## Proteins of the low-density chloroplast membrane fraction from Chlamydomonas reinhardtii

Chloroplasts of the green alga Chlamydomonas reinhardtii contain a low-density membrane fraction thought to be a platform where chloroplast ribosomes begin translating proteins destined for the photosynthetic membranes. Cells were grown in standard TAP medium with ordinary (14N) ammonium, and the low-density membranes were purified by density fractionation. These samples were then mixed with thylakoid membranes from cells labelled with 15N, so that the two membrane types could be told apart and measured in the same run.

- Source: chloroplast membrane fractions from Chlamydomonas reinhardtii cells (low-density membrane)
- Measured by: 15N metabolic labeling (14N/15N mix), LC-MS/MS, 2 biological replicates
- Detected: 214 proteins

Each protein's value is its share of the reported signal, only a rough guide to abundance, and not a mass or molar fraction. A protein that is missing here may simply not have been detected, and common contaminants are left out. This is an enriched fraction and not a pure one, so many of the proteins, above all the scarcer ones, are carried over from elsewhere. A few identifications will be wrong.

atpB (ATP synthase subunit beta, chloroplastic) [A0A218N9A0]: 29%; atpA (ATP synthase subunit alpha, chloroplastic) [B7U1J0]: 27%; rbcL (Ribulose bisphosphate carboxylase large chain) [A0A218N8A3]: 6.8%; PSBO (oxygen-evolving enhancer protein 1 of photosystem II) [A8J0E4]: 6%; ATPC (ATP synthase gamma chain, chloroplastic) [P12113]: 5%; PSBP1 (Oxygen-evolving enhancer protein 2 of photosystem II) [A8IYH9]: 3.9%; RBCS1 (Ribulose bisphosphate carboxylase small subunit, chloroplastic 1) [P00873]: 3.5%; RBCS2 (Ribulose bisphosphate carboxylase small subunit, chloroplastic 2) [P08475]: 1.9%; FAP355 (Histone-like Flagellar Associated protein) [A8J290]: 1.1%; FNR1 (ferredoxin--NADP reductase) [A8J6Y8]: 0.98%; LCI5 (Low-CO2-inducible protein) [A8IGD9]: 0.82%; PSAG (Photosystem I reaction center subunit V, chloroplastic) [P14224]: 0.68%; Tic62 (possible chloroplast protein translocon component Tic62) [A8HWA8]: 0.63%; ATPD (ATP synthase delta chain, chloroplastic) [Q42687]: 0.6%; FAP (Fatty acid photodecarboxylase, chloroplastic) [A8JHB7]: 0.5%; atpE (ATP synthase epsilon chain, chloroplastic) [A0A218N906]: 0.45%; PETH (Ferredoxin--NADP reductase, chloroplastic) [P53991]: 0.44%; PETO (Cytochrome b6-f complex subunit petO, chloroplastic) [Q9LLC6]: 0.42%; CAS1 (rhodanese-like Ca-sensing receptor) [A8JGM1]: 0.42%; PDH2 (Pyruvate dehydrogenase E1 beta subunit) [A8IWK9]: 0.38%; THF1 (Chloroplast-localized protein similar to Arabidopsis Thylakoid Formation1) [A8HR79]: 0.32%; DLD2 (dihydrolipoamide dehydrogenase) [A8HPL8]: 0.26%; Lci5 (LCI5) [Q94ET8]: 0.24%.
CHLP (Geranylgeranyl reductase) [A8HNE8]: 0.22%; LHCSR3.2 (Chlorophyll a-b binding protein, chloroplastic) [A8J431]: 0.19%; CSP41a (Chloroplast stem-loop-binding protein CSP41a) [A8IIK4]: 0.19%; ALDCHL (Fructose-bisphosphate aldolase 1, chloroplastic) [Q42690]: 0.19%; CSP41b (38 kDa ribosome-associated protein Rap38) [Q6Y682]: 0.18%; MDH1 (malate dehydrogenase) [P93106]: 0.17%; PSAF (Photosystem I reaction center subunit III, chloroplastic) [P12356]: 0.16%; A8IKX4 (predicted protein): 0.16%; A8JH10 (predicted protein): 0.15%; GAPA (Glyceraldehyde-3-phosphate dehydrogenase A, chloroplastic) [P50362]: 0.14%; FTSH2 (membrane AAA-metalloprotease) [A8J6C7]: 0.14%; CIS2 (citrate synthase) [A8J2S0]: 0.14%, detected in 1 of 2; BCX1 (acetyl-coa carboxylase beta-carboxyltransferase subunit of plastidic multimeric ACCase) [A8JHU1]: 0.13%; CHLRE_10g433950v5 (Cyanobacterial aminoacyl-tRNA synthetase CAAD domain-containing protein) [A8IAW5]: 0.12%; PGL1 (6-phosphogluconolactonase-like protein) [A8HQW1]: 0.12%; DVR1 (3,8-divinyl protochlorophyllide a 8-vinyl reductase) [A8HMQ3]: 0.12%; TAL2 (Transaldolase) [A8IUU3]: 0.11%; ATPF2 (ATP synthase subunit b', chloroplastic) [A8J785]: 0.095%; PRX1 (2-cys peroxiredoxin, chloroplastic) [Q9FE86]: 0.094%, detected in 1 of 2; RPL4 (60S cytoplasmic Ribosomal protein uL4 (L4)) [A8J0I0]: 0.09%; CPLD18 (Uncharacterized protein) [A8IZ88]: 0.089%; ANR1 (Anaerobiosis-Related protein 1) [A8IFN3]: 0.084%; MCP14 (mitochondrial substrate carrier protein) [A8J3F7]: 0.081%.
ACC1 (Acetyl-CoA carboxylase) [A8J646]: 0.08%; CHLRE_06g278195v5 (Uncharacterized protein) [A8J906]: 0.078%; PRPL1 (50S plastid ribosomal protein uL1c) [A8I8Z4]: 0.077%; RPS16 (40S cytoplasmic Ribosomal protein uS9 (S16)) [A8HSU7]: 0.076%; RPL34 (60S cytoplasmic Ribosomal protein eL34 (L34)) [A8J8P4]: 0.076%, detected in 1 of 2; CYN38 (peptidyl-prolyl cis-trans isomerase, cyclophilin-type) [A8IRU6]: 0.074%; OGD1 (2-oxoglutarate dehydrogenase, E1 subunit) [A8IVG0]: 0.073%; LHCSR1 (Light-harvesting complex stress-related protein 1, chloroplastic) [P93664]: 0.073%, detected in 1 of 2; PGK1 (Phosphoglycerate kinase) [A8JC04]: 0.072%, detected in 1 of 2; RPP0 (60S cytoplasmic acidic ribosomal protein uL10 (P0)) [A8J5Z0]: 0.066%; HTR23 (Histone H3) [A8J9M0]: 0.065%; RPL14 (60S cytoplasmic Ribosomal protein eL14 (L14)) [A8IQE3]: 0.064%; DLA2 (RNA-binding protein/translational activator & dihydrolipoamide acetyltransferase) [A8J7F6]: 0.061%; RPS7 (40S cytoplasmic Ribosomal protein eS7 (S7)) [A8JGI9]: 0.058%, detected in 1 of 2; ASA4 (Mitochondrial F1F0 ATP synthase associated 31.2 kDa protein) [A8HTX7]: 0.058%; SMT1 (Methyltransferase) [A8IJ34]: 0.058%; TRK1 (Transketolase) [A8IAN1]: 0.055%, detected in 1 of 2; FTSH1 (membrane AAA-metalloprotease) [A8IL08]: 0.055%; RPL13 (60S cytoplasmic Ribosomal protein eL13 (L13)) [A8IUV7]: 0.055%; CHLREDRAFT_168484 (Small ribosomal subunit protein eS1) [A8HS48]: 0.053%; Asa1 (ATP synthase-associated protein ASA1) [Q85KI7]: 0.05%; shmt (Serine hydroxymethyltransferase) [Q8W4V3]: 0.05%, detected in 1 of 2; RPS14 (Small ribosomal subunit protein uS11) [P46295]: 0.049%.
VIPP1 (Chloroplast vesicle-inducing protein in plastids 1) [Q66YD0]: 0.049%; atpF (ATP synthase subunit b, chloroplastic) [Q8HTL5]: 0.046%; HCF136 (photosystem II stability/assembly factor HCF136) [A8HVJ9]: 0.046%; RPL35 (60S cytoplasmic Ribosomal protein uL29 (L35)) [A8HNX3]: 0.044%; HSP70B (Heat shock protein 70B) [A8HYV3]: 0.044%; CHLRE_13g573400v5 (Uncharacterized protein) [A8HSV0]: 0.044%; VDAC1 (Voltage-dependent anion-selective channel protein) [A8HPF4]: 0.044%; RPS17 (40S cytoplasmic Ribosomal protein eS17 (S17)) [A8JGK1]: 0.043%; A8J8V6 (predicted protein): 0.043%; SDH1 (Succinate dehydrogenase [ubiquinone] flavoprotein subunit, mitochondrial) [A8HP06]: 0.043%, detected in 1 of 2; PSRP3 (30S plastid-specific ribosomal protein 3) [A8I8A3]: 0.04%; CTH1 (Magnesium-protoporphyrin IX monomethyl ester [oxidative] cyclase 2, chloroplastic) [Q9AR22]: 0.039%; cpn60C (mitochondrial chaperonin 60) [I2FKQ9]: 0.038%; CIS1 (citrate synthase) [A8JHC9]: 0.037%, detected in 1 of 2; PRPL4 (50S plastid ribosomal protein uL4c) [Q84U22]: 0.034%, detected in 1 of 2; RPS2 (40S cytoplasmic Ribosomal protein uS5 (S2)) [A8HME4]: 0.034%; MDN4 (Malate dehydrogenase, mitochondrial) [Q42686]: 0.034%; RPS8 (40S cytoplasmic Ribosomal protein eS8 (S8)) [A8HVQ1]: 0.033%, detected in 1 of 2; RPL6 (60S cytoplasmic Ribosomal protein eL6 (L6)) [A8HP90]: 0.033%; CYN19-3 (peptidyl-prolyl cis-trans isomerase) [A8HUU9]: 0.033%; PRPS5 (30S plastid ribosomal protein uS5c) [A8J8M5]: 0.032%; A8HVG0 (predicted protein): 0.031%; MS1 (malate synthase) [Q6X898]: 0.031%, detected in 1 of 2.
ATP3 (F1F0 ATP synthase gamma subunit) [A8JDV9]: 0.03%, detected in 1 of 2; PRPL9 (50S plastid ribosomal protein bL9c) [A8IYS1]: 0.03%; CAH4 (Carbonic anhydrase) [A8JJ91]: 0.03%; RPL23a (60S cytoplasmic Ribosomal protein uL23 (L23a)) [A8J239]: 0.029%, detected in 1 of 2; CHLRE_01g051500v5 (Uncharacterized protein) [A8HNG8]: 0.029%, detected in 1 of 2; RPL7 (60S cytoplasmic Ribosomal protein uL30 (L7)) [A8IVE2]: 0.028%; VDAC2 (Voltage-dependent anion-selective channel protein) [A8I528]: 0.028%; TEF4 (Rhodanese-like protein) [A8I382]: 0.028%; RPL26 (60S cytoplasmic Ribosomal protein uL24 (L26)) [A8HMG7]: 0.028%, detected in 1 of 2; RPS18 (40S cytoplasmic Ribosomal protein uS13 (S18)) [A8HVP2]: 0.028%; PRPL15 (50S plastid ribosomal protein uL15c) [A8JAL6]: 0.028%, detected in 1 of 2; CHLRE_17g722750v5 (Uncharacterized protein) [A8J6H7]: 0.028%; RPS3 (40S cytoplasmic ribosomal protein uS3 (S3)) [A8I4P5]: 0.026%; rps9 (Small ribosomal subunit protein uS9c) [O20029]: 0.026%; RPL11 (60S cytoplasmic Ribosomal protein uL5 (L11)) [A8HQ81]: 0.025%; HTB9 (Histone H2B) [A8HWE3]: 0.024%; PRPL28 (50S plastid ribosomal protein bL28c) [A8HWS8]: 0.024%; PRPS20 (30S Plastid ribosomal protein bS20c) [A8JDN4]: 0.024%; RPS27a (40S cytoplasmic Ribosomal protein eS31 (S27a)) [A8HVK4]: 0.023%, detected in 1 of 2; RPS10 (40S cytoplasmic Ribosomal protein eS10 (S10)) [A8J4Q3]: 0.023%, detected in 1 of 2; dxs (1-deoxy-D-xylulose-5-phosphate synthase) [O81954]: 0.023%; ycf3 (Photosystem I assembly protein Ycf3) [O20031]: 0.023%; PRPS16 (30S plastid ribosomal protein bS16c) [A8JDN8]: 0.022%, detected in 1 of 2.
NADP-mdh (NADP-malate dehydrogenase) [Q9FNS5]: 0.022%; PDS1 (Chloroplast phytoene desaturase) [Q6J213]: 0.02%; CHLRE_18g749847v5 (Dihydrolipoyl dehydrogenase) [A8J1T4]: 0.02%, detected in 1 of 2; PRPL3 (50S plastid ribosomal protein uL3c) [A8JE35]: 0.02%, detected in 1 of 2; CHLM (Mg protoporphyrin IX S-adenosyl methionine O-methyl transferase) [A8JGJ6]: 0.019%; Lhl3 (Lhc-like protein Lhl3) [Q5W9T2]: 0.018%; CHLRE_12g503350v5 (Plastid lipid-associated protein/fibrillin conserved domain-containing protein) [A8IJK0]: 0.018%, detected in 1 of 2; ATP5 (mitochondrial ATP synthase subunit 5, OSCP subunit) [A8J3U9]: 0.018%; CGLD37 (glycine-rich RNA-binding protein) [A8IZS5]: 0.018%; TIC110 (110 kDa translocon of chloroplast envelope inner membrane) [A8I023]: 0.018%, detected in 1 of 2; RPL9 (60S cytoplasmic Ribosomal protein uL6 (L9)) [A8JDP4]: 0.018%; A8JG55 (predicted protein): 0.018%; CHLRE_14g626750v5 (Uncharacterized protein) [A8IV37]: 0.017%; PRKA (Phosphoribulokinase, chloroplastic) [P19824]: 0.016%, detected in 1 of 2; MPC5 (CR057 protein) [Q84X74]: 0.015%, detected in 1 of 2; CGL102 (NmrA-like domain-containing protein) [A8JDK2]: 0.015%, detected in 1 of 2; RPL18 (60S cytoplasmic Ribosomal protein eL18 (L18)) [A8IKZ2]: 0.015%; CHLH1 (Magnesium chelatase subunit H) [A8I7P5]: 0.014%; RPS25 (40S cytoplasmic Ribosomal protein eS25 (S25)) [A8IZ36]: 0.013%, detected in 1 of 2; RPS6 (40S cytoplasmic Ribosomal protein eS6 (S6)) [A8J1G8]: 0.013%; PRPS17 (30S plastid ribosomal protein uS17c) [A8JGS2]: 0.013%; HTB18 (Histone H2B) [A8IJS4]: 0.013%; PSBP3 (OEE2-like protein of thylakoid lumen) [A8IKE6]: 0.013%, detected in 1 of 2.
SRP54L (Similar to Chloroplast SRP54) [Q9AXU1]: 0.012%, detected in 1 of 2; ALD8 (methylmalonate-semialdehyde dehydrogenase (CoA acylating)) [A8J3L9]: 0.012%; A8I6C1 (predicted protein): 0.012%; PRPL7/L12 (50S Plastid ribosomal protein L7/L12) [A8HTY0]: 0.012%, detected in 1 of 2; RPS15a (40S cytoplasmic Ribosomal protein uS8 (S15A)) [A8JE07]: 0.012%; PRPL6 (50S plastid ribosomal protein uL6c) [A8J503]: 0.012%, detected in 1 of 2; rps4 (Small ribosomal subunit protein uS4c) [P48270]: 0.012%; RB38 (RNA-binding protein/ translational activationin the chloroplast RB38/RBP40) [Q6EMK7]: 0.011%; OGD2 (dihydrolipoamide succinyltransferase, oxoglutarate dehydrogenase E2 component) [A8ITS8]: 0.011%, detected in 1 of 2; AGT1 (alanine-glyoxylate transaminase) [A8JFJ2]: 0.011%, detected in 1 of 2; A8JES5 (predicted protein): 0.011%, detected in 1 of 2; PLAP9 (plastid lipid associated protein) [A8JGA8]: 0.011%, detected in 1 of 2; LciC (Low-co2 inducible protein) [Q75NZ1]: 0.011%, detected in 1 of 2; GBP1 (G-strand telomere binding protein 1) [Q39568]: 0.01%; Ppx1 (protoporphyrinogen oxidase) [Q9T0P9]: 0.01%, detected in 1 of 2; uL23c (60S cytoplasmic Ribosomal protein L23a) [A8J239]: 0.0096%, detected in 1 of 2; rps19 (Small ribosomal subunit protein uS19c) [P59776]: 0.0092%; PFK1 (phosphofructokinase family protein) [A8HX70]: 0.0091%; PGRL1 (Proton-gradient related-like) [A8ITK6]: 0.0091%; PSRP-1 (Plastid-specific ribosomal protein 1) [A8J8B2]: 0.0088%, detected in 1 of 2; ASA3 (Mitochondrial F1F0 ATP synthase associated 36.3 kDa protein) [A8JCE9]: 0.0083%, detected in 1 of 2; ACH1 (Aconitate hydratase, mitochondrial) [A8HMQ1]: 0.008%, detected in 1 of 2; CHLRE_03g145507v5 (Uncharacterized protein) [A8J311]: 0.008%, detected in 1 of 2.
PRPS13 (30S plastid ribosomal protein uS13c) [A8JDP6]: 0.0078%; UBQ2 (Bi-ubiquitin) [A8IZZ4]: 0.0077%; RPL13a (60S cytoplasmic Ribosomal protein uL13 (L13a)) [A8IVU0]: 0.0076%, detected in 1 of 2; A8J4Z5 (predicted protein): 0.0075%; PSL3 (signal peptide peptidase-like protein) [A8HNU4]: 0.0074%, detected in 1 of 2; CHLRE_10g439850v5 (Transmembrane 9 superfamily member) [A8IIL1]: 0.0073%, detected in 1 of 2; SRS7 (RRM domain-containing protein) [A8J8W6]: 0.0073%, detected in 1 of 2; RPL28 (60S cytoplasmic Ribosomal protein eL28 (L28)) [A8JF05]: 0.0069%, detected in 1 of 2; RPL21 (60S cytoplasmic Ribosomal protein eL21 (L21)) [A8J951]: 0.0068%, detected in 1 of 2; CHLRE_17g707900v5 (Uncharacterized protein) [A8IR98]: 0.0066%, detected in 1 of 2; CDPK8 (Calcium/calmodulin-dependent protein kinase) [A8IHL6]: 0.0065%; RPL27 (60S cytoplasmic Ribosomal protein eL27 (L27)) [A8IQC1]: 0.0062%; TEF14 (thylakoid lumenal protein PSII high-light maintenance) [A8HY43]: 0.0061%; CDJ1 (chloroplast DnaJ-like protein) [Q66YD3]: 0.006%; RPL5 (60S cytoplasmic Ribosomal protein uL18 (L5)) [A8HP55]: 0.0059%, detected in 1 of 2; MDH3 (malate dehydrogenase) [A8J0W9]: 0.0056%, detected in 1 of 2; PRPS15 (30S plastid ribosomal protein uS15c) [A8HWZ8]: 0.0055%; PFK2 (phosphofructokinase family protein) [A8IYM0]: 0.0055%, detected in 1 of 2; HTB21 (Histone H2B) [A8IW75]: 0.0048%, detected in 1 of 2; CHLRE_03g203800v5 (Uncharacterized protein) [A8IXF2]: 0.0048%; APE2 (triose phosphate translocator) [A8HN02]: 0.0044%, detected in 1 of 2; A8JBC7 (Pyruvate dehydrogenase E1 component subunit beta): 0.0044%, detected in 1 of 2; A8JK20 (predicted protein): 0.0043%, detected in 1 of 2.
ATPvB (vacuolar ATP synthase subunit B) [A8IA45]: 0.0043%, detected in 1 of 2; A8J3N6 (predicted protein): 0.0042%, detected in 1 of 2; ATPvE (Vacuolar ATP synthase subunit e) [A8IW47]: 0.0042%, detected in 1 of 2; CPN60A (chaperonin 60A) [A8JIB7]: 0.0042%, detected in 1 of 2; A8HXC5 (Prephenate dehydratase): 0.0041%, detected in 1 of 2; MITC1 (Mitochondrial carrier protein) [A8JF47]: 0.0039%, detected in 1 of 2; ATPvA1 (vacuolar ATP synthase, subunit A) [A8I164]: 0.0037%; pfl (pyruvate formate-lyase) [Q1RS83]: 0.0035%, detected in 1 of 2; RPL10a (60S cytoplasmic Ribosomal protein uL1 (L10a)) [A8I4T2]: 0.0034%, detected in 1 of 2; CAH3 (Carbonic anhydrase, alpha type) [Q39588]: 0.0034%, detected in 1 of 2; TEF30 (predicted protein) [A8HQJ5]: 0.0032%, detected in 1 of 2; RPL19 (60S cytoplasmic Ribosomal protein eL19 (L19)) [A8IA18]: 0.0032%, detected in 1 of 2; GSD1 (glutamic-gamma-semialdehyde dehydrogenase) [A8J2W0]: 0.0029%, detected in 1 of 2; PHB1 (Prohibitin) [A8I8V6]: 0.0028%, detected in 1 of 2; NDA2 (Type-II calcium-dependent NADH dehydrogenase) [A8JI60]: 0.0026%, detected in 1 of 2; A8JHT4 (Serine/threonine protein kinase): 0.0025%, detected in 1 of 2; A8JIC4 (predicted protein): 0.0025%, detected in 1 of 2; TUBB1 (Tubulin beta-1/beta-2 chain) [P04690]: 0.0025%; RPP2 (60S cytoplasmic acidic ribosomal protein P2) [A8J0R4]: 0.0023%, detected in 1 of 2; A8ISE2 (SNF2 superfamily protein): 0.0022%, detected in 1 of 2; HTB30 (Histone H2B) [A8JDH1]: 0.0021%, detected in 1 of 2; RPL27a (60S cytoplasmic Ribosomal protein uL15 (L27a)) [A8I2T0]: 0.0021%, detected in 1 of 2; HTB32 (Histone H2B) [A8JDC9]: 0.002%, detected in 1 of 2.
HTB27 (Histone H2B) [A8IR79]: 0.0018%, detected in 1 of 2; A8JFJ4 (predicted protein): 0.0016%, detected in 1 of 2; CHLRE_16g690431v5 (FAD-binding domain-containing protein) [A8JAG1]: 0.0016%, detected in 1 of 2; HTB23 (Histone H2B) [A8JIN6]: 0.0014%, detected in 1 of 2; PRPS1 (30S Plastid ribosomal protein bS1c) [Q70DX8]: 0.0014%, detected in 1 of 2; SEP1 (septin-like protein) [A8IYS5]: 0.0012%, detected in 1 of 2; rpl23 (Large ribosomal subunit protein uL23c) [Q8HTL3]: 0.0012%, detected in 1 of 2.

The alpha, beta and gamma subunits of the CF1 part of the chloroplast ATP synthase rank highest, together with Rubisco and the oxygen-evolving enhancer proteins of photosystem II. Mitochondrial proteins (ATP2, pyruvate dehydrogenase, citrate synthase), cytoplasmic ribosomal proteins and histones are also detected, so this is a crude membrane fraction and not a pure chloroplast compartment.